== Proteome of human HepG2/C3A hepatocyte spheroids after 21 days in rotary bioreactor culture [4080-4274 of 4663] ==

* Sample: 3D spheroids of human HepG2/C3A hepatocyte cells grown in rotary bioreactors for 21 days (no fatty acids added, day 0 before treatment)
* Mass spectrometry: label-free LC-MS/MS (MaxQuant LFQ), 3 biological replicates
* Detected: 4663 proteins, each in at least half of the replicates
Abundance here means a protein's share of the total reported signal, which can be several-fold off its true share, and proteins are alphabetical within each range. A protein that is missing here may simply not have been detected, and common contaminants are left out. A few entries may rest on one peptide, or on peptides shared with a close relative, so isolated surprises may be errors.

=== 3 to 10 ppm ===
Gene	Accession
ACOX2	Q99424
AFTPH	Q6ULP2
ALKBH7	Q9BT30
AMPD2	Q01433
ANAPC4	Q9UJX5
ANKLE2	Q86XL3
ANKRD54	Q6NXT1
ANTXR2	P58335
ASF1B	Q9NVP2
ATP2B4	P23634
ATP7B	P35670
ATRX	P46100
B3GALT6	Q96L58
BCL2L13	Q9BXK5
BLTP3B	A0JNW5
C11orf98	E9PRG8
C1orf174	Q8IYL3
C2orf49	Q9BVC5
CD320	Q9NPF0
CDC26	Q8NHZ8
CDC37L1	Q7L3B6
CDC42EP1	Q00587
CFAP298	P57076
CHD2	O14647
CHD7	Q9P2D1
CHD8	Q9HCK8
CHEK1	O14757
CHPF	Q8IZ52
CIP2A	Q8TCG1
COA4	Q9NYJ1
COMMD1	Q8N668
COMMD10	Q9Y6G5
COPRS	Q9NQ92
CPQ	Q9Y646
CRYZL1	O95825
CSNK1D	P48730
CTDSP1	Q9GZU7
CTU2	Q2VPK5
DAXX	Q9UER7
DCAF16	Q9NXF7
DEGS1	O15121
DNAJB9	Q9UBS3
DUS2	Q9NX74
EDEM3	Q9BZQ6
ENTPD6	O75354
FANCD2	Q9BXW9
FAS	P25445
FBXO7	Q9Y3I1
FCF1	Q9Y324
FLAD1	Q8NFF5
FLYWCH2	Q96CP2
FNBP1	Q96RU3
GEMIN7	Q9H840
GLE1	Q53GS7
GLYCTK	Q8IVS8
GNPAT	O15228
GOLGA7	Q7Z5G4
GPR89A	B7ZAQ6
GPX2	P18283
GPX4	P36969
GSE1	Q14687
GUSB	P08236
HAUS6	Q7Z4H7
HMCES	Q96FZ2
IFNGR1	P15260
IGF1R	P08069
IL1RN	P18510
IMPA2	O14732
INPP5D	Q92835
INTS14	Q96SY0
INTS4	Q96HW7
INTS9	Q9NV88
IRF2BPL	Q9H1B7
ITPK1	Q13572
ITPRID2	P28290
IVNS1ABP	Q9Y6Y0
JAG1	P78504
JSRP1	Q96MG2
KDM2A	Q9Y2K7
KDSR	Q06136
KIF3B	O15066
KLHDC4	Q8TBB5
KTI12	Q96EK9
LIAS	O43766
LLGL1	Q15334
LRRC8A	Q8IWT6
LSG1	Q9H089
MAGED1	Q9Y5V3
MAP3K7	O43318
MARK2	Q7KZI7
MECR	Q9BV79
MED15	Q96RN5
MED20	Q9H944
MED27	Q6P2C8
MED4	Q9NPJ6
METTL13	Q8N6R0
METTL17	Q9H7H0
MINDY3	Q9H8M7
MMGT1	Q8N4V1
MND1	Q9BWT6
MORC2	Q9Y6X9
MRPS21	P82921
MZT1	Q08AG7
NAB2	Q15742
NAXD	Q8IW45
NCAPG2	Q86XI2
NCBP2AS2	Q69YL0
NDC1	Q9BTX1
NFKB2	Q00653
NHERF2	Q15599
NHLRC3	Q5JS37
NTHL1	P78549
PALS2	Q9NZW5
PANK1	Q8TE04
PANK2	Q9BZ23
PAXX	Q9BUH6
PCF11	O94913
PCIF1	Q9H4Z3
PCSK9	Q8NBP7
PDLIM3	Q53GG5
PHKG2	P15735
PIK3C2A	O00443
PIP4P1	Q86T03
PLCB3	Q01970
PLD3	Q8IV08
PNKP	Q96T60
PNPLA6	Q8IY17
POFUT2	Q9Y2G5
POLA2	Q14181
POLR2J	P52435
PPP1R21	Q6ZMI0
PPP2CB	P62714
PPP2R5C	Q13362
RAB13	P51153
RAB24	Q969Q5
RCOR2	Q8IZ40
REPIN1	Q9BWE0
RHOT1	Q8IXI2
RIOK2	Q9BVS4
RIPK1	Q13546
RMDN2	Q96LZ7
RMND5A	Q9H871
RNASEH2B	Q5TBB1
RNF113A	O15541
RNGTT	O60942
RPP25L	Q8N5L8
RREB1	Q92766
RSRC1	Q96IZ7
SCAMP4	Q969E2
SDCBP	O00560
SENP3	Q9H4L4
SH3KBP1	Q96B97
SLC12A9	Q9BXP2
SLC20A1	Q8WUM9
SLC25A12	O75746
SLC35B1	P78383
SLC7A1	P30825
SMDT1	Q9H4I9
SMG9	Q9H0W8
SMYD2	Q9NRG4
SRFBP1	Q8NEF9
SRGAP2	O75044
STAP2	Q9UGK3
SUZ12	Q15022
TAF7	Q15545
TAF9	Q16594
TAGLN2	P37802
TAMM41	Q96BW9
TANK	Q92844
TBP	P20226
TMEM106B	Q9NUM4
TMEM128	Q5BJH2
TMEM179B	Q7Z7N9
TMEM9	Q9P0T7
TPRKB	Q9Y3C4
TRAPPC8	Q9Y2L5
TTI2	Q6NXR4
TVP23C	Q96ET8
TXNDC11	Q6PKC3
TXNDC15	Q96J42
UBR7	Q8N806
UPF3B	Q9BZI7
URB2	Q14146
URI1	O94763
USP19	O94966
VPS37C	A5D8V6
WASH3P	C4AMC7
WDR91	A4D1P6
XPA	P23025
YEATS4	O95619
ZC3H13	Q5T200
ZC3H7B	Q9UGR2
ZFP91	Q96JP5
ZNF24	P17028
ZNF598	Q86UK7